Patatin-like phospholipase domain containing 6 (Pnpla6) in Rattus norvegicus

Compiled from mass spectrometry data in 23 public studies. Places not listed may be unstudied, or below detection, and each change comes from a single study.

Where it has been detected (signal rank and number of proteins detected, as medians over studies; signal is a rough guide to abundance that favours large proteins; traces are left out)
* hippocampus [no. 2000 of 8500 (2 studies, 880 to 3100)]
* atrial cardiomyocytes [no. 1500 of 4400 (1 study)]
* cultured neuronal cells [no. 2000 of 6300 (1 study)]
* skeletal muscle [no. 1500 of 3400 (1 study)]
* INS-1E cells [no. 2700 of 10000 (1 study)]
* kidney [no. 2700 of 7300 (3 studies, 1600 to 3500)]
* INS-1 cells [no. 2300 of 5000 (1 study)]
* neurointermediate lobe of pituitary [no. 3000 of 7400 (2 studies, 2300 to 3800)]
* testis [no. 2700 of 5600 (1 study)]
* spinal cord [no. 3100 of 6700 (2 studies, 2500 to 3600)]
* glomerulus [no. 3000 of 6200 (1 study)]
* bone marrow mesenchymal stromal cells [no. 3400 of 7300 (1 study)]
* lung [no. 3500 of 7600 (2 studies, 1800 to 5200)]
* heart primordium [no. 3500 of 7200 (1 study)]
* kidney tubules [no. 3200 of 5900 (1 study)]
* heart [no. 3700 of 6700 (1 study)]
* primitive heart tube [no. 4300 of 7100 (1 study)]
* frontal cortex [no. 4200 of 6700 (1 study)]

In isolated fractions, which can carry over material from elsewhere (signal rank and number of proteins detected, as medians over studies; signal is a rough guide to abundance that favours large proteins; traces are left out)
* INS-1E cells, membranes [no. 1200 of 9300 (1 study)]
* INS-1E cells, nucleus [no. 1500 of 9300 (1 study)]
* L6 myoblasts, membranes [no. 1300 of 6200 (1 study)]

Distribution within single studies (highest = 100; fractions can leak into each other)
* kidney 100, skeletal muscle 95, lung 72, testis 44
* angiotumoroids 100, microvascular fragment spheroids 60, tumor cell spheroids 38
* fractions of INS-1E cells: nucleus 100, membranes 99, whole 36

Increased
* angiotumoroids of primary rat breast tumor cells co-cultured with adipose-derived microvascular fragments in low-attachment culture vs spheroids of primary rat breast tumor cells grown in low-attachment culture | angiotumoroid (tumor cells plus microvascular fragments) vs tumor cell spheroid | 2.3-fold (n=4)
* angiotumoroids of primary rat breast tumor cells co-cultured with adipose-derived microvascular fragments in low-attachment culture vs spheroids of rat adipose-derived microvascular fragments grown in low-attachment culture | angiotumoroid (tumor cells plus microvascular fragments) vs microvascular fragment spheroid | 1.7-fold (n=4)
* neonatal rat ventricular myocytes in culture | Tbx18 transduction vs GFP transduction | 1.4-fold (n=5)

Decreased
* membrane-enriched fraction of rat L6 myoblast cell line differentiated into myotubes | 7-day myotubes vs undifferentiated myoblasts | 1.4-fold (n=3)

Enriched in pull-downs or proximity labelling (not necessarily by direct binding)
* RFP-Trap pull-downs from neonatal rat ventricular myocytes | PDE3A1-mCherry pull-down vs mCherry alone | quantified only in PDE3A1 bait (n=3)

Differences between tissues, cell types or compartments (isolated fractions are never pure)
* Rattus norvegicus INS-1E cells | membrane fraction vs total lysate | 2.2-fold higher (n=3)
* Rattus norvegicus INS-1E cells | nucleus vs total lysate | 2.6-fold higher (n=3)
* Rattus norvegicus | testis vs kidney | 2.2-fold lower (n=4)